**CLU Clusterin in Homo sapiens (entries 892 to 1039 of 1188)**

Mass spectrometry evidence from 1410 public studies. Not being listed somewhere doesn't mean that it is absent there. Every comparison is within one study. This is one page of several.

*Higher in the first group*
human neocortex-derived neuroepithelial stem cell cultures; 90 days of differentiation vs undifferentiated stem cells: 38× (n=3)
human neocortex-derived neuroepithelial stem cell cultures; 120 days of differentiation vs undifferentiated stem cells: 5.7× (n=2)
serum-free conditioned medium (secretome) of human DLD1 colorectal cancer cells; TXNIP knockout vs non-targeting control: 1.5× (n=3)
purified Chlamydia trachomatis L2 elementary bodies after incubation with human serum; normal human serum vs heat-inactivated human serum: 10× (n=3)
embryoid bodies differentiated from human hi12 iPSCs vs human hi12 induced pluripotent stem cells; embryoid bodies vs iPSCs: 2.9× (n=3)
embryoid bodies differentiated from human H9 embryonic stem cells vs human H9 embryonic stem cells; embryoid body differentiation vs undifferentiated stem cells: 1.7× (n=3)
pan-cytokeratin-positive keratinocytes laser-microdissected from FFPE skin biopsies of people; toxic epidermal necrolysis vs healthy skin: 8.1× (n=5)
FACS-sorted erythroid cells from in vitro differentiation of human CD34+ hematopoietic stem and progenitor cells; orthochromatic stage vs polychromatophilic stage: 2.4× (n=4)
esophageal biopsies from humans; Barrett's esophagus vs normal esophagus: 3.2× (n=5)
human EW-1 Ewing sarcoma cells with doxycycline-inducible EWSR1-FLI1 shRNA; doxycycline-induced EWSR1-FLI1 knockdown vs untreated: 1.7× (n=3)
human EW-22 Ewing sarcoma cells with doxycycline-inducible EWSR1-FLI1 shRNA; doxycycline-induced EWSR1-FLI1 knockdown vs untreated: 1.8× (n=3)
frontal cortex tissue homogenates from human donors; cerebral amyloid angiopathy vs non-demented controls (Braak 0-3): 1.6× (n=5)
conditioned medium of patient-derived human glioblastoma cell lines MGG4, MGG6 and MGG8; differentiated glioma cells vs glioma stem-like cells: 9.7× (n=3)
patient-derived GNS166 glioma stem cells cultured as adherent neural stem cell cultures; 5 µM FRB56 vs untreated: 2.1× (n=4)
human GSC456 glioblastoma stem cells; YRDC knockdown vs control knockdown, both in high threonine medium: 1.9× (n=4)
human Hap1 cells; chloroquine vs untreated: 6.3× (n=2)
human Hap1 cells; chloroquine vs untreated, both DDI2 knockout: 4.1× (n=2)
human HCC827 lung adenocarcinoma cells; gefitinib-resistant HCC827/GR vs parental HCC827: 1.9× (n=3)
human HCCLM3 hepatocellular carcinoma cells; TGFB1 (10 ng/mL, 48 h) vs untreated: 1.5× (n=3)
human HCT116 colorectal cancer cells; BRG1 knockout after 8 months vs early time point: 1.4× (n=2)
human HCT116 colorectal carcinoma cells; auranofin vs untreated control: 7× (n=3)
human HEK293 cells; COX6B1 knockout vs wild type: 1.7× (n=3)
human HEK293 cells; ATP5F1B knockout vs wild type: 2.8× (n=3)
human HEK293 cells; SDHA knockout vs control: 1.6× (n=3)
human HEK293T cells; chronic heat stress 39 °C for 4 days vs 37 °C, wild type: 2.4× (n=3)
human HEK293T cells; chronic heat stress 39 °C for 1 day vs 37 °C, Hsp90α knockout: 3.4× (n=3)
human HEK293T cells; chronic heat stress 39 °C for 4 days vs 37 °C, Hsp90α knockout: 5.4× (n=3)
human HEK293T cells; chronic heat stress 39 °C for 1 day vs 37 °C, Hsp90β knockout: 1.8× (n=3)
human HEK293T cells; chronic heat stress 39 °C for 4 days vs 37 °C, Hsp90β knockout: 2.9× (n=3)
human HEK293T cells; MG132 vs DMSO in cysteine-free medium: quantified only in MG132 cys-free (n=4)
human Hep3B hepatoma cells with endogenous PNPLA3 (HiBiT-tagged); PNPLA3-I148M vs wild-type PNPLA3: 1.4× (n=8)
human induced pluripotent stem cells undergoing hepatogenic differentiation; day 12 of hepatogenic differentiation vs day 0 undifferentiated: 15× (n=4)
human induced pluripotent stem cells undergoing hepatogenic differentiation; day 12 of HC3X differentiation vs day 0 undifferentiated: 10× (n=4)
human induced pluripotent stem cells undergoing hepatogenic differentiation; day 20 of HC3X differentiation vs day 0 undifferentiated: 12× (n=4)
3D spheroids of primary human hepatocytes; two weeks vs one week in culture, untreated: 2.3× (n=3)
human HepG2 cells; simvastatin (25 µM, 48 h) vs vehicle control: quantified only in simvastatin (n=3, technical repeats)
laser-microdissected hippocampal neurons (CA1 and subiculum) from post-mortem human brain; GVD-bearing neurons from Alzheimer's disease vs control neurons: 1.8× (n=12)
laser-microdissected hippocampal neurons (CA1 and subiculum) from post-mortem human brain; tangle-bearing neurons from Alzheimer's disease vs control neurons: 1.9× (n=11)
human HT-1080 fibrosarcoma cells; elesclomol with CuCl2 vs vehicle (DMSO): 6.8× (n=3)
human HT-1080 fibrosarcoma cells; RSL3 vs vehicle (DMSO): 2.7× (n=3)
human Huh7 hepatoma cells; 10 mM FAC vs untreated: 2.4× (n=4)
human Huh7 hepatoma cells; 10 mM FAC with copper vs untreated: 2.3× (n=4)
NP-40-insoluble fraction of human IMR90 lung fibroblasts; replicative senescent vs proliferative: 1.9× (n=4)
NP-40-insoluble fraction of human IMR90 lung fibroblasts; replicative senescent vs proliferative, both ATP-supplemented: 1.6× (n=4)
NP-40-soluble fraction of human IMR90 lung fibroblasts; replicative senescent vs proliferative: 1.7× (n=4)
NP-40-soluble fraction of human IMR90 lung fibroblasts; replicative senescent vs proliferative, both ATP-supplemented: 1.6× (n=4)
total lysate of human IMR90 lung fibroblasts; replicative senescent vs proliferative: 1.6× (n=4)
proliferative early-passage human IMR90 lung fibroblasts; DMAG-17 (3 days) vs untreated: 2.6× (n=3)
proliferative early-passage human IMR90 lung fibroblasts; serum starvation (0.01% FBS, 1 day) vs complete medium: 3.6× (n=3)
induced hepatocytes differentiated from human iPSCs in culture vs human induced pluripotent stem cells; induced hepatocytes vs iPSCs, both control: 2.2× (n=5)
human hiPSC-derived Ngn2-induced neurons vs human hiPSCs; Ngn2-induced neurons (18 days) vs hiPSCs: 7× (n=2)
human iPSC-derived NGN2-induced glutamatergic neurons; differentiation time point 10 vs time point 1: 4.6× (n=2)
human iPSC-derived cells carrying doxycycline-inducible NGN2, cultured feeder-free; day 7 of neuronal induction vs undifferentiated iPSCs: 2.6× (n=3)
human iPSC-derived cells carrying doxycycline-inducible NGN2, cultured feeder-free; day 14 of neuronal induction vs undifferentiated iPSCs: 5.2× (n=3)
human iPSC-derived cardiomyocytes; day 60 vs day 5 of maturation, wild type: 36× (n=3)
human NGN3-inducible iPSC-derived neurons (NGN3m line) differentiated in culture; day 5 vs day 0 of doxycycline-induced NGN3 differentiation: 1.8× (n=3)
human NGN3-inducible iPSC-derived neurons (NGN3m line) differentiated in culture; day 5 vs day 3 of doxycycline-induced NGN3 differentiation: quantified only in Day 5 (n=3)
human Ff-I01 iPSCs differentiated into hepatocyte-like cells in 2D culture; day 9 of differentiation vs day 0 iPSCs: 1.8× (n=3)
human Ff-I01 iPSCs differentiated into hepatocyte-like cells in 2D culture; day 11 of differentiation vs day 0 iPSCs: 2.3× (n=3)
human Ff-I01 iPSCs differentiated into hepatocyte-like cells in 2D culture; day 13 of differentiation vs day 0 iPSCs: 3.5× (n=3)
human Ff-I01 iPSCs differentiated into hepatocyte-like cells in 2D culture; day 17 of differentiation vs day 0 iPSCs: 4.4× (n=2)
human Ff-I01 iPSCs differentiated into hepatocyte-like cells in 2D culture; day 21 of differentiation vs day 0 iPSCs: 3.9× (n=3)
human jejunal enteroids derived from adult stem cells; apical-out suspension culture vs Matrigel culture, both in differentiation medium for 6 days: 3.1× (n=4)
formalin-fixed paraffin-embedded kidney explant tissue from humans; diabetic kidney disease vs non-diseased kidney: 1.8× (n=5)
iPSC-derived kidney organoids at day 25 of differentiation; hypoxia (1% O2, 48 h) then 5-day normoxic recovery vs normoxia at day 25: 2.2× (n=4)
human LNCaP cells grown in charcoal-stripped serum medium; 10 nM R1881 vs ethanol vehicle: 6.1× (n=3)
human LNCaP cells; compound T (48 h) vs DMSO: 1.9× (n=3)
human LUHMES cells differentiated towards neurons in culture; day 15 of differentiation vs day 0, wild type: quantified only in WT day 15 (n=3)
human LX2 hepatic stellate cells; A-83-01 vs no inhibitor, both with TGFb: 2.5× (n=3)
human MCF-7 breast cancer cells; FGF2 (24 h) vs control: 16× (n=3)
human MCF-7 breast cancer cells; FGF4 (24 h) vs control: 13× (n=3)
human MCF-7 breast cancer cells FACS-sorted from 3D spheroids; co-culture with neural progenitor cells vs spheroids alone: 2.6× (n=4)
human MCF7 breast cancer cells; long-term estrogen-deprived (LTED) vs parental, both serum-starved and unstimulated: 5.3× (n=3)
human MCF7 breast cancer cells; tamoxifen-resistant (TAMR) vs parental, both serum-starved and unstimulated: 3.6× (n=3)
human MCF7 breast cancer cells; long-term estrogen-deprived (LTED) cells in their own estrogen-free medium vs parental cells in normal medium: 11× (n=3)
human MCF7 breast cancer cells; tamoxifen-resistant (TAMR) cells with 4-hydroxytamoxifen vs parental cells in normal medium: 4.7× (n=3)
human MCF7 breast cancer cells; long-term estrogen deprivation vs parental regular medium: 12× (n=3)
human MDA-MB-231 breast cancer cells; palbociclib (7 days) vs DMSO, in serum-containing medium: 2× (n=2)
human MDA-MB-231 breast cancer cells; palbociclib (7 days) vs DMSO, serum-free medium for the last 24 h: 1.7× (n=3)
serum-free culture medium of human MDA-MB-231 breast cancer cells; palbociclib (7 days) vs DMSO: 1.3× (n=3)
in vitro polarized macrophages derived from blood monocytes of healthy donors; M1 polarization (LPS + IFN-gamma) vs M2 polarization (IL-4 + IL-13): quantified only in M1 macrophages (n=3)
conditioned medium of immortalized Duchenne muscular dystrophy human myotubes; TGFb1 (20 ng/ml, 5 h) vs untreated, both with control siRNA: 19× (n=3)
conditioned medium of immortalized Duchenne muscular dystrophy human myotubes; TGFb1 (20 ng/ml, 5 h) vs untreated, both with SETDB1 knockdown: 16× (n=3)
human NB1 neuroblastoma cells; ALKAL2 with lorlatinib vs ALKAL2 alone, 24 h: 1.6× (n=2)
human NCI-H510 small cell lung cancer cells with doxycycline-inducible ONECUT2; ONECUT2 induction with doxycycline vs uninduced: quantified only in ONECUT2 induced (n=4)
iPSC-derived neural stem cells from human donors; 3D neurosphere culture vs 2D monolayer culture: 2.2× (n=5)
3D neural stem cell spheroids derived from human SBAD2 iPSCs by neural induction vs human SBAD2 induced pluripotent stem cells; day 21 neural stem cells vs day 0 iPSCs: 41× (n=5)
human OPM2 multiple myeloma cells; 3 nM carfilzomib (16 h) vs DMSO: 4× (n=3)
formalin-fixed paraffin-embedded pancreas tissue from people; acinar cell carcinoma vs normal: 1.7× (n=9)
formalin-fixed paraffin-embedded pancreas tissue from people; pancreatic ductal adenocarcinoma vs normal: 1.6× (n=9)
human pancreatic ductal adenocarcinoma cells; sotorasib (3 days) vs DMSO: 1.8× (n=3)
human pancreatic ductal adenocarcinoma cells; sotorasib plus JWJ-01-306 vs sotorasib alone (3 days): 1.5× (n=3)
human pancreatic ductal adenocarcinoma cells; sotorasib (5 days) vs DMSO: 1.9× (n=3)
human pancreatic ductal adenocarcinoma cells; JWJ-01-306 (5 days) vs DMSO: 2.4× (n=3)
human pancreatic ductal adenocarcinoma cells; sotorasib plus JWJ-01-306 vs sotorasib alone (5 days): 2.6× (n=3)
pancreatic cells differentiated in vitro from human embryonic stem cell line HUES8; day 59 duct-like organoids vs day 13 pancreatic progenitors: 2.9× (n=3)
conditioned medium of human pancreatic stellate cells; PDGFB vs DMSO: 2× (n=3)
prefrontal cortex grey matter (Brodmann area 9) of adult men; Parkinson's disease vs aged controls without neurological disease: 1.6× (n=14)
human RD-ES Ewing sarcoma cells with doxycycline-inducible EWSR1-FLI1 shRNA; doxycycline-induced EWSR1-FLI1 knockdown vs untreated: 3.3× (n=3)
human ReNcell neural stem cells differentiated into neurons; day 3 vs day 0 of neuronal induction, 2D culture: 2× (n=2)
human ReNcell neural stem cells differentiated into neurons; day 8 vs day 0 of neuronal induction, 2D culture: 2.3× (n=2)
human ReNcell neural stem cells differentiated into neurons; day 18 vs day 0 of neuronal induction, 2D culture: 2.8× (n=2)
human ReNcell neural stem cells differentiated into neurons; day 3 vs day 0 of neuronal induction, 3D culture: 3× (n=2); this study has 2 more such comparisons
human RPE1 cells arrested in G1 with palbociclib; palbociclib 6 days vs 2 days: 1.3× (n=3)
saliva of adults with stage III grade C periodontitis; 1 month after non-surgical periodontal treatment vs before treatment: 1.8× (n=10)
saliva of adults with stage III grade C periodontitis; 6 months after non-surgical periodontal treatment vs before treatment: 1.9× (n=10)
human SH-SY5Y neuroblastoma cells; heterozygous USP7 knockout vs wild type, undifferentiated: 1.9× (n=3)
human SH-SY5Y neuroblastoma cells; differentiated vs undifferentiated, wild type: 4.6× (n=3)
human SH-SY5Y neuroblastoma cells; retinoic acid in 10% FBS for 6 days vs undifferentiated: 7× (n=3)
human SH-SY5Y neuroblastoma cells; retinoic acid then retinoic acid plus TPA in 10% FBS for 6 days vs undifferentiated: 7.9× (n=3)
human SH-SY5Y neuroblastoma cells; retinoic acid in 3% FBS for 6 days vs undifferentiated: 8.8× (n=3)
human SH-SY5Y neuroblastoma cells; retinoic acid then retinoic acid plus TPA in 3% FBS for 6 days vs undifferentiated: 13× (n=3)
sputum of adults and adolescents; primary ciliary dyskinesia vs cystic fibrosis before therapy: 7.6× (n=29)
sputum of people with cystic fibrosis; ELX/TEZ/IVA treatment vs baseline before treatment: 4.2× (n=23)
human SW1222 colorectal cancer cells; hypoxia vs normoxia, both at pH 6.4: 1.6× (n=3)
human SW1222 colorectal cancer cells; acidic pH 6.4 vs pH 7.4, both in hypoxia: 1.9× (n=3)
intact dorsal forebrain-enriched telencephalic organoids grown from human H9 embryonic stem cells; day 90 vs day 60: 1.4× (n=3)
small extracellular vesicles from human triple-negative breast cancer cells; chloroquine vs untreated: 1.6× (n=3)
human naive pluripotent stem cells differentiated in 2D culture toward trophectoderm; 2% DMSO vs N2B27 medium without DMSO: 2.3×
human U-2 OS osteosarcoma cells; CPSF6 knockdown vs non-silencing control, both at 37 °C: 1.6× (n=4)
human U-2 OS osteosarcoma cells; CPSF6 knockdown vs non-silencing control, both at 32 °C: 1.6× (n=4)
human U-2 OS osteosarcoma cells; CPSF6 knockdown vs non-silencing control, both at 39 °C: 1.8× (n=4)
human U2OS cells; EL133 vs DMSO: 1.7× (n=4)
tissue-engineered human veins; reconditioning with whole blood vs decellularized: 5.1× (n=15)
decalcified lumbar vertebral cancellous bone from human cadavers; osteoblastic vs osteolytic prostate cancer bone metastasis: 1.5× (n=14)

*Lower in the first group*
human 22Rv1 prostate cancer cells expressing CRISPRi; PTGES3 CRISPRi knockdown vs control sgRNA: 1.5× (n=3)
human A549 lung carcinoma cells (lysate); actinomycin D + nutlin-3a vs untreated: 1.7× (n=3)
human A549 cells; NS1 G184R vs NS1 G184 virus (dsRNA-binding mutant, F103/M106 background): 1.6× (n=6)
human A549 lung epithelial cells; A. baumannii outer membrane vesicles (100 μg/ml, 3 h) vs PBS: 3.5× (n=5)
human A549 lung adenocarcinoma cells; dexamethasone (1 µM, 48 h) vs untreated: 1.8× (n=4)
human A549-ACE2 cells; SARS-CoV-2 infection (24 h) vs uninfected: 2.2× (n=2)
adrenal gland tissue from children; adrenocortical tumour vs normal adrenal tissue: 1.7× (n=32)
albumin-depleted amniotic fluid from pregnant women; about 31-33 weeks vs about 20 weeks of gestation: 1.4× (n=7)
blood plasma of children, depleted of 12 abundant proteins; bacterial infection vs viral infection: 1.5× (n=38)
large extracellular vesicles isolated from blood plasma of healthy adults; 7 days storage vs immediate processing, citrate tube: 2.3× (n=3)
concentrated conditioned medium of human bone marrow-derived multipotent stromal cells cultured in serum-free medium; CHIR99021 vs untreated: 1.5× (n=4)
primary human brain microvascular endothelial cells grown in culture; 50 µM morphine (24 h) vs untreated: 2.5× (n=3)
extracellular vesicles released by primary human brain microvascular endothelial cells grown in culture; 50 µM morphine (24 h) vs untreated: 2.9× (n=3)
surgically resected breast tissue from patients with triple-negative breast cancer; triple-negative breast tumor vs matched adjacent non-tumor tissue: 2.1× (n=9)
human Calu-3 cells; SARS-CoV-2 infection (24 h) vs mock: 1.8× (n=3)
human Calu-3 lung adenocarcinoma cells; alpha variant SARS-CoV-2 (3 days) vs not infected: 1.4× (n=3)
human carotid artery tissue; complicated lesion vs atheromatous plaque: 4× (n=5)
brain microvessels isolated from post-mortem human cortex; development group (neonates and infants) vs children and adults: 3.1× (n=10)
cerebrospinal fluid from human donors; 1% blood spike-in vs no blood: 1.5× (n=4)
colon tissue from colorectal cancer patients; colorectal cancer tumor vs adjacent normal tissue: 1.6× (n=45)
human colorectal cancer patient-derived organoid cells; IKKα knockout vs wild type: 2.2× (n=3)
human CRL-1620 brain cancer cells; Plasmax vs DMEM culture medium: 2.3× (n=3)
secreted proteins in serum-free culture supernatant of primary human dermal fibroblasts; P2 + P5 peptides vs untreated: 4.3× (n=3)